## Protein changes from the mouse MII oocyte to the late one-cell embryo

Mouse metaphase II (MII) oocytes were compared with late one-cell embryos (zygotes) using ultrasensitive label-free data-independent acquisition proteomics. The zygote is the fertilized egg before its first cleavage, when maternal and paternal pronuclei have formed but the zygotic genome is still largely silent. Changes at this step therefore mostly reflect fertilization-triggered protein degradation, release and translation of stored maternal mRNAs.

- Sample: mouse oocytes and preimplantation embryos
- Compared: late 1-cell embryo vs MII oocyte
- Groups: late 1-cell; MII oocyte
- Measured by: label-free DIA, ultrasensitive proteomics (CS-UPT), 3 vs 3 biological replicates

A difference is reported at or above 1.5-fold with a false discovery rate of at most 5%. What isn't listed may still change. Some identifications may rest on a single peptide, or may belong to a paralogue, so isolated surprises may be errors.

Of 5094 proteins compared, 82 were higher and 142 lower in “late 1-cell” than in “MII oocyte”.

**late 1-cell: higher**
gene,protein,factor,consistent_replicates,q
Pofut1,GDP-fucose protein O-fucosyltransferase 1,23-fold,2/2,0.007
Smad2,Mothers against decapentaplegic homolog 2,8.2-fold,3/3,0.003
Bnc1,Zinc finger protein basonuclin-1,6-fold,3/3,0.01
Katnbl1,KATNB1-like protein 1,5.4-fold,3/3,0.04
Hrob,Homologous recombination OB-fold protein,4.9-fold,3/3,0.01
Zfand2b,AN1-type zinc finger protein 2B,4.8-fold,3/3,0.001
H1-0,Histone H1.0,4.8-fold,3/3,0.007
Macir,Macrophage immunometabolism regulator,4.3-fold,3/3,0.04
Ccna2,Cyclin-A2,4.2-fold,3/3,0.005
Oxct2b/Oxct2a,"Succinyl-CoA:3-ketoacid coenzyme A transferase 2B, mitochondrial",4.2-fold,3/3,0.04
Tmem258,Dolichyl-diphosphooligosaccharide--protein glycosyltransferase subunit TMEM258,4-fold,3/3,0.04
Asxl1,Polycomb group protein ASXL1,3.7-fold,3/3,0.03
Cmtm6,CKLF-like MARVEL transmembrane domain-containing protein 6,3.5-fold,3/3,0.02
Ptov1,Prostate tumor-overexpressed gene 1 protein homolog,3-fold,3/3,0.02
H1-1,Histone H1.1,2.6-fold,3/3,0.005
Guf1,"Translation factor Guf1, mitochondrial",2.6-fold,3/3,0.005
Top1,DNA topoisomerase 1,2.6-fold,3/3,0.003
Cdc20,Cell division cycle protein 20 homolog,2.5-fold,3/3,0.002
Ncoa3,Nuclear receptor coactivator 3,2.5-fold,3/3,0.02
Tars2,"Threonine--tRNA ligase, mitochondrial",2.4-fold,2/2,0.01
Ppp3cb,Serine/threonine-protein phosphatase 2B catalytic subunit beta isoform,2.4-fold,2/2,0.002
Prickle1,Prickle-like protein 1,2.3-fold,3/3,0.02
Pdha2,"Pyruvate dehydrogenase E1 component subunit alpha, testis-specific form, mitochondrial",2.3-fold,3/3,0.04
Nup210,Nuclear pore membrane glycoprotein 210,2.2-fold,3/3,0.05
Odf2,Outer dense fiber protein 2,2.2-fold,3/3,0.009
Mars2,"Methionine--tRNA ligase, mitochondrial",2.2-fold,3/3,0.04
Ezhip,EZH inhibitory protein,2.1-fold,3/3,0.03
Foxo3,Forkhead box protein O3,2.1-fold,3/3,0.01
Ccnb1,G2/mitotic-specific cyclin-B1,2.1-fold,3/3,0.005
Nopchap1,NOP protein chaperone 1,2.1-fold,3/3,0.008
Rabif,Guanine nucleotide exchange factor MSS4,2-fold,3/3,0.02
Smad3,Mothers against decapentaplegic homolog 3,2-fold,3/3,0.008
Nup35,Nucleoporin NUP35,2-fold,3/3,0.01
Stard5,StAR-related lipid transfer protein 5,2-fold,3/3,0.04
Tet2,Methylcytosine dioxygenase TET2,2-fold,2/2,0.05
Mtss1,Protein MTSS 1,1.9-fold,3/3,0.007
Slain2,SLAIN motif-containing protein 2,1.9-fold,3/3,0.009
Med25,Mediator of RNA polymerase II transcription subunit 25,1.9-fold,3/3,0.03
Acd,Adrenocortical dysplasia protein,1.8-fold,3/3,0.03
Psip1,PC4 and SFRS1-interacting protein,1.8-fold,3/3,0.01
Laptm4b,Lysosomal-associated transmembrane protein 4B,1.8-fold,3/3,0.01
Fam117b,Protein FAM117B,1.8-fold,3/3,0.04
Slc7a2,Cationic amino acid transporter 2,1.8-fold,3/3,0.01
H3c1/H3c2,Histone H3.1,1.8-fold,3/3,0.02
Akr1b7,Aldo-keto reductase family 1 member B7,1.8-fold,3/3,0.04
Ccdc110,Coiled-coil domain-containing protein 110,1.8-fold,3/3,0.03
Mprip,Myosin phosphatase Rho-interacting protein,1.8-fold,3/3,0.04
Dicer1,Endoribonuclease Dicer,1.8-fold,3/3,0.006
Cfap97,Cilia- and flagella-associated protein 97,1.8-fold,3/3,0.006
Naa11,N-alpha-acetyltransferase 11,1.8-fold,3/3,0.003
Shq1,Protein SHQ1 homolog,1.8-fold,3/3,0.04
Pdcd2,Programmed cell death protein 2,1.8-fold,3/3,0.008
Tmem256,Transmembrane protein 256,1.7-fold,3/3,0.01
Yap1,Transcriptional coactivator YAP1,1.7-fold,3/3,0.003
Ankrd17,Ankyrin repeat domain-containing protein 17,1.7-fold,3/3,0.006
Glcci1,Glucocorticoid-induced transcript 1 protein,1.7-fold,3/3,0.008
Rest,RE1-silencing transcription factor,1.7-fold,3/3,0.04
Pttg1,Securin,1.7-fold,3/3,0.009
Slc27a4,Long-chain fatty acid transport protein 4,1.7-fold,3/3,0.04
Rbm27,RNA-binding protein 27,1.7-fold,3/3,0.008
Tom1,Target of Myb1 membrane trafficking protein,1.7-fold,3/3,0.04
Cttnbp2nl,CTTNBP2 N-terminal-like protein,1.7-fold,3/3,0.007
Kif1a,Kinesin-like protein KIF1A,1.7-fold,3/3,0.007
Stmn1,Stathmin,1.6-fold,3/3,0.01
Txn2,"Thioredoxin, mitochondrial",1.6-fold,3/3,0.03
Dgat1,Diacylglycerol O-acyltransferase 1,1.6-fold,3/3,0.03
Cept1,Choline/ethanolaminephosphotransferase 1,1.6-fold,3/3,0.02
Mier3,Mesoderm induction early response protein 3,1.6-fold,2/2,0.02
Ndufb11,"NADH dehydrogenase [ubiquinone] 1 beta subcomplex subunit 11, mitochondrial",1.6-fold,3/3,0.03
Mastl,Serine/threonine-protein kinase greatwall,1.6-fold,3/3,0.05
Adh1,Alcohol dehydrogenase 1,1.6-fold,3/3,0.03
Parp12,Protein mono-ADP-ribosyltransferase PARP12,1.6-fold,3/3,0.009
Lsm3,U6 snRNA-associated Sm-like protein LSm3,1.6-fold,3/3,0.006
Fbxo42,F-box only protein 42,1.6-fold,3/3,0.01
Kpna3,Importin subunit alpha-4,1.5-fold,3/3,0.02
Atp2b4,Plasma membrane calcium-transporting ATPase 4,1.5-fold,3/3,0.03
Farp1,"FERM, ARHGEF and pleckstrin domain-containing protein 1",1.5-fold,3/3,0.04
Ice1,Little elongation complex subunit 1,1.5-fold,3/3,0.03
Mocs3,Adenylyltransferase and sulfurtransferase MOCS3,1.5-fold,3/3,0.01
Suz12,Polycomb protein Suz12,1.5-fold,3/3,0.02
Pacs2,Phosphofurin acidic cluster sorting protein 2,1.5-fold,3/3,0.03
Klc2,Kinesin light chain 2,1.5-fold,3/3,0.03

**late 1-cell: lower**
gene_name,name,factor,consistent_replicates,q
Lin54,Protein lin-54 homolog,27-fold,2/2,1e-05
Fbxo28,F-box only protein 28,8.7-fold,3/3,0.01
Izumo1r,Sperm-egg fusion protein Juno,7.3-fold,3/3,0.04
Ca1,Carbonic anhydrase 1,5.6-fold,2/2,0.01
Astl,Astacin-like metalloendopeptidase,4.7-fold,3/3,1e-05
Jpt1,Jupiter microtubule associated homolog 1,4.3-fold,3/3,0.05
Akirin2,Akirin-2,3.6-fold,3/3,1e-05
Sdc1,Syndecan-1,3.5-fold,3/3,0.005
Eloa,Elongin-A,3.1-fold,3/3,0.02
Sap30,Histone deacetylase complex subunit SAP30,3-fold,3/3,0.01
Kifc1,Kinesin-like protein KIFC1,3-fold,3/3,0.001
Sprtn,DNA-dependent metalloprotease SPRTN,3-fold,3/3,0.04
Rgs2,Regulator of G-protein signaling 2,3-fold,3/3,0.03
Cd55,"Complement decay-accelerating factor, GPI-anchored",3-fold,3/3,0.002
Pabpn1l,Embryonic polyadenylate-binding protein 2,2.9-fold,3/3,0.003
Rbpms2,RNA-binding protein with multiple splicing 2,2.9-fold,3/3,0.01
Mphosph6,M-phase phosphoprotein 6,2.7-fold,3/3,0.0002
Znf316,Zinc finger protein 316,2.6-fold,3/3,0.04
Znf394,Zinc finger protein 394,2.6-fold,2/2,0.05
Stau2,Double-stranded RNA-binding protein Staufen homolog 2,2.6-fold,3/3,0.04
Cdt1,DNA replication factor Cdt1,2.5-fold,3/3,0.007
Tpx2,Targeting protein for Xklp2,2.5-fold,3/3,0.003
Lamc2,Laminin subunit gamma-2,2.5-fold,3/3,0.03
Psmb8,Proteasome subunit beta type-8,2.4-fold,3/3,0.04
Patl2,Protein PAT1 homolog 2,2.4-fold,3/3,0.03
Sin3a,Paired amphipathic helix protein Sin3a,2.4-fold,3/3,0.0001
Tdrd12,Putative ATP-dependent RNA helicase TDRD12,2.3-fold,3/3,0.05
Ube2e1,Ubiquitin-conjugating enzyme E2 E1,2.3-fold,2/2,0.04
Rbm38,RNA-binding protein 38,2.3-fold,3/3,0.04
Gpx6,Glutathione peroxidase 6,2.2-fold,3/3,0.01
Apc,Adenomatous polyposis coli protein,2.2-fold,3/3,0.05
Raet1e,Retinoic acid early-inducible protein 1-epsilon,2.2-fold,3/3,0.02
Gdf9,Growth/differentiation factor 9,2.2-fold,3/3,0.001
Igf2bp2,Insulin-like growth factor 2 mRNA-binding protein 2,2.2-fold,3/3,0.002
Kdm2a,Lysine-specific demethylase 2A,2.2-fold,3/3,0.04
Dclre1a,DNA cross-link repair 1A protein,2.1-fold,3/3,0.02
Pabpn1,Polyadenylate-binding protein 2,2.1-fold,3/3,0.01
Ccdc117,Coiled-coil domain-containing protein 117,2.1-fold,3/3,0.0004
Kif20b,Kinesin-like protein KIF20B,2.1-fold,3/3,0.005
Lamtor5,Ragulator complex protein LAMTOR5,2-fold,3/3,0.04
Tox4,TOX high mobility group box family member 4,2-fold,3/3,0.05
Mycbp,c-Myc-binding protein,1.9-fold,3/3,0.05
Tmem14c,Transmembrane protein 14C,1.9-fold,3/3,0.03
Med17,Mediator of RNA polymerase II transcription subunit 17,1.9-fold,3/3,0.01
Esrp1,Epithelial splicing regulatory protein 1,1.9-fold,3/3,0.003
Itpr1,"Inositol 1,4,5-trisphosphate-gated calcium channel ITPR1",1.8-fold,3/3,0.003
Oosp1,Oocyte-secreted protein 1,1.8-fold,3/3,0.009
Lrpap1,Alpha-2-macroglobulin receptor-associated protein,1.8-fold,3/3,0.007
Ddb2,DNA damage-binding protein 2,1.8-fold,3/3,0.05
Sgo2a,Shugoshin 2A,1.8-fold,3/3,0.03
Arpc5l,Actin-related protein 2/3 complex subunit 5-like protein,1.8-fold,3/3,0.04
Psap,Prosaposin,1.8-fold,3/3,0.02
Prc1,Protein regulator of cytokinesis 1,1.8-fold,3/3,0.007
Sphk2,Sphingosine kinase 2,1.7-fold,3/3,0.04
Plat,Tissue-type plasminogen activator,1.7-fold,3/3,0.01
Nusap1,Nucleolar and spindle-associated protein 1,1.7-fold,3/3,0.01
Calu,Calumenin,1.7-fold,3/3,0.007
Parl,"Presenilin-associated rhomboid-like protein, mitochondrial",1.7-fold,3/3,0.007
Fastkd5,"FAST kinase domain-containing protein 5, mitochondrial",1.7-fold,3/3,0.02
Kif20a,Kinesin-like protein KIF20A,1.7-fold,3/3,0.008
Hjurp,Holliday junction recognition protein,1.7-fold,3/3,0.02
Sar1b,Small COPII coat GTPase SAR1B,1.6-fold,3/3,0.04
Rbm3,RNA-binding protein 3,1.6-fold,3/3,0.04
Dynll1,"Dynein light chain 1, cytoplasmic",1.6-fold,3/3,0.03
Mfsd10,Major facilitator superfamily domain-containing protein 10,1.6-fold,3/3,0.05
Ubl5,Ubiquitin-like protein 5,1.6-fold,3/3,0.03
Fam151a,Protein FAM151A,1.6-fold,3/3,0.02
Arf5,ADP-ribosylation factor 5,1.6-fold,3/3,0.04
Sall4,Sal-like protein 4,1.6-fold,3/3,0.01
Mgst3,"Glutathione S-transferase 3, mitochondrial",1.6-fold,3/3,0.05
Psrc1,Proline/serine-rich coiled-coil protein 1,1.6-fold,3/3,0.01
Espl1,Separin,1.5-fold,3/3,0.01
Smu1,WD40 repeat-containing protein SMU1,1.5-fold,3/3,0.009
Dtl,Denticleless protein homolog,1.5-fold,3/3,0.009
Snrpd1,Small nuclear ribonucleoprotein Sm D1,1.5-fold,3/3,0.04
Kpna7,Importin subunit alpha-8,1.5-fold,3/3,0.01
Mepce,7SK snRNA methylphosphate capping enzyme,1.5-fold,3/3,0.01
Clns1a,Methylosome subunit pICln,1.5-fold,3/3,0.04
Larp4b,La-related protein 4B,1.5-fold,3/3,0.01
Rnf20,E3 ubiquitin-protein ligase BRE1A,1.5-fold,3/3,0.05
Eif4enif1,Eukaryotic translation initiation factor 4E transporter,1.5-fold,3/3,0.007
Nudt16l1,Tudor-interacting repair regulator protein,1.5-fold,3/3,0.04
Rplp2,Large ribosomal subunit protein P2,1.5-fold,3/3,0.03

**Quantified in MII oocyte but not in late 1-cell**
gene,protein,replicates_detected
Smg7,Nonsense-mediated mRNA decay factor SMG7,3/3
Marchf6,E3 ubiquitin-protein ligase MARCHF6,3/3
Hyls1,Centriolar and ciliogenesis-associated protein HYLS1,3/3
Mrps16,Small ribosomal subunit protein bS16m,3/3
Scg3,Secretogranin-3,3/3
Mtnd4,NADH-ubiquinone oxidoreductase chain 4,3/3
Cbx5,Chromobox protein homolog 5,3/3
Shkbp1,SH3KBP1-binding protein 1,3/3
Npc2,NPC intracellular cholesterol transporter 2,3/3
Cst3,Cystatin-C,3/3
Arhgap10,Rho GTPase-activating protein 10,3/3
Icoslg,ICOS ligand,3/3
Melk,Maternal embryonic leucine zipper kinase,3/3
Ndrg3,Protein NDRG3,3/3
Stag1,Cohesin subunit SA-1,3/3
Clk1,Dual specificity protein kinase CLK1,3/3
Fam32a,Protein FAM32A,3/3
Mbl2,Mannose-binding protein C,3/3
Zcchc10,Zinc finger CCHC domain-containing protein 10,3/3
Slc38a7,Sodium-coupled neutral amino acid transporter 7,3/3
Zbtb7b,Zinc finger and BTB domain-containing protein 7B,3/3
Klhl11,Kelch-like protein 11,3/3
Grm1,Metabotropic glutamate receptor 1,3/3
Fra10ac1,Protein FRA10AC1 homolog,3/3
Pum3,Pumilio homolog 3,3/3
Dcaf5,DDB1- and CUL4-associated factor 5,3/3
B4gat1,"Beta-1,4-glucuronyltransferase 1",3/3
Phyhip,Phytanoyl-CoA hydroxylase-interacting protein,3/3
Ckmt1,"Creatine kinase U-type, mitochondrial",3/3
Coq4,"Ubiquinone biosynthesis protein COQ4 homolog, mitochondrial",3/3
Irs4,Insulin receptor substrate 4,3/3
Ppl,Periplakin,3/3
Eif4ebp1,Eukaryotic translation initiation factor 4E-binding protein 1,3/3
Trim27,Zinc finger protein RFP,3/3
Prrc1,Protein PRRC1,3/3
Kif18a,Kinesin-like protein KIF18A,3/3
H2-K1,"H-2 class I histocompatibility antigen, K-D alpha chain",3/3
Ints12,Integrator complex subunit 12,3/3
Mrpl49,Large ribosomal subunit protein mL49,3/3
Rnaset2a/Rnaset2b,Ribonuclease T2-A,3/3
Btc,Probetacellulin,3/3
Arrdc2,Arrestin domain-containing protein 2,3/3
Chd8,Chromodomain-helicase-DNA-binding protein 8,3/3
Wdr41,WD repeat-containing protein 41,3/3
Creg1,Protein CREG1,3/3
Cpsf7,Cleavage and polyadenylation specificity factor subunit 7,3/3
Med10,Mediator of RNA polymerase II transcription subunit 10,3/3
Haus2,HAUS augmin-like complex subunit 2,3/3
Mrpl16,Large ribosomal subunit protein uL16m,3/3
Sbno1,Protein strawberry notch homolog 1,3/3
Gtf2h3,General transcription factor IIH subunit 3,3/3
Poll,DNA polymerase lambda,3/3
Rad51c,DNA repair protein RAD51 homolog 3,3/3
Brpf3,Bromodomain and PHD finger-containing protein 3,3/3
Ubn2,Ubinuclein-2,3/3
Prkd2,Serine/threonine-protein kinase D2,3/3
Elovl1,Very long chain fatty acid elongase 1,3/3
Ttf2,Transcription termination factor 2,3/3
Nxt1,NTF2-related export protein 1,3/3

Juno (Izumo1r), the egg receptor for sperm Izumo1, and the cortical granule protease ovastacin (Astl) are both lower in the zygote. This fits their known roles in the block to polyspermy, since Juno is shed from the egg membrane and ovastacin is released at fertilization. Cyclin A2 and Cdc20 are among the proteins that rise as the embryo heads toward its first mitosis.